# CHI Endochitinase CHI, Arabidopsis thaliana

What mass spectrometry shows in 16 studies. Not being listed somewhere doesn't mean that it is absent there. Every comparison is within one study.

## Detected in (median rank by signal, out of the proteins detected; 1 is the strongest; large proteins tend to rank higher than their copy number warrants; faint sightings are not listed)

- leaf epidermis	rank 1000 of 3700 (1 study)
- leaf epidermis (Arabidopsis thaliana with Fusarium graminearum)	rank 1200 of 3600 (1 study)
- whole plant	rank 2600 of 7500 (2 studies, 1400 to 3900)
- seed	rank 3100 of 7800 (1 study)
- seedling	rank 3600 of 6100 (1 study)

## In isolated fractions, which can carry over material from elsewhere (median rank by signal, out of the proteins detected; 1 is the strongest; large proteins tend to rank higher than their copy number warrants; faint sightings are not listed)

- leaf, apoplastic fluid	rank 10 of 1300 (1 study)
- leaf apoplast, apoplastic fluid (Arabidopsis thaliana with Albugo candida)	rank 33 of 2000 (1 study)
- leaf apoplast, apoplastic fluid (Arabidopsis thaliana with Albugo laibachii)	rank 78 of 2000 (1 study)
- leaf apoplast, apoplastic fluid	rank 200 of 1400 (2 studies, 110 to 290)
- rosette, apoplast	rank 210 of 780 (1 study)

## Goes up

- rosette leaves of Arabidopsis thaliana Col-0 plants | combined high light and chilling stress (72 h) vs control conditions, in Col-0 | quantified only in Col-0 stress (n=3)
- rosette leaves of hydroponically grown Arabidopsis thaliana Col-0 plants | iron deficiency vs control | 38-fold (n=4)
- rosette leaves of hydroponically grown Arabidopsis thaliana Col-0 plants | simultaneous copper and iron deficiency vs control | 24-fold (n=4)
- leaves of Arabidopsis thaliana | amiNAA10 knockdown vs wild type | 6.9-fold (n=3)
- leaves of 28-day-old Arabidopsis thaliana plants | pNHP1 line vs wild type | 15-fold (n=3)
- leaves of 28-day-old Arabidopsis thaliana plants | pNHP2 line vs wild type | 19-fold (n=3)
- rosette leaves of 7-week-old Arabidopsis thaliana Col-0 plants grown in short days | gnat7 knockout vs wild type | 1.8-fold (n=4)
- apoplastic fluid from leaves of Arabidopsis thaliana | Albugo candida Nc2 infection (10 days) vs uninfected | 12-fold (n=3)
- seedlings of Arabidopsis thaliana Col-0 | 150 mM NaCl for 2 days vs untreated, in Col-0 | quantified only in Col-0 salt (n=3)
- 12-day-old Arabidopsis thaliana seedlings | snap33-1 mutant vs wild type | 57-fold (n=3)